## CLDN15, Claudin-15 in Homo sapiens

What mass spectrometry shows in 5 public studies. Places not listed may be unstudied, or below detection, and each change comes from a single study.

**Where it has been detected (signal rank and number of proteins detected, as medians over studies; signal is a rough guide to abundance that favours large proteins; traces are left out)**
* jejunal mucosa [rank 1700 of 6400 (1 study)]
* jejunal enterocytes [rank 1700 of 6200 (1 study)]
* jejunal enteroids [rank 1900 of 6700 (1 study)]
* intestinal organoid monolayers (Homo sapiens with microbial community) [rank 4100 of 6300 (1 study)]

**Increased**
* basal-out suspension culture vs Matrigel culture, both in differentiation medium for 6 days — human jejunal enteroids derived from adult stem cells — 8× (n=4)
* apical-out suspension culture vs Matrigel culture, both in differentiation medium for 6 days — human jejunal enteroids derived from adult stem cells — 7.4× (n=4)

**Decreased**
* term vs second trimester gestation — extracellular vesicles isolated from human amniotic fluid — 2100× (n=6)
* 10 µM TBBPS vs DMSO (8 days) — in vitro differentiated human SGBS adipocytes — 2.6× (n=4)
* 10 µM TCBPA vs DMSO (8 days) — in vitro differentiated human SGBS adipocytes — 2.4× (n=4)
* 10 µM TCBPS vs DMSO (8 days) — in vitro differentiated human SGBS adipocytes — 2.5× (n=4)

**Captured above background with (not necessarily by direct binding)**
* claudin 15 pull-down vs GFP alone — anti-GFP pull-downs from MDCK-C7 cells expressing tagged human claudins or GFP — quantified only in Claudin 15 (n=4)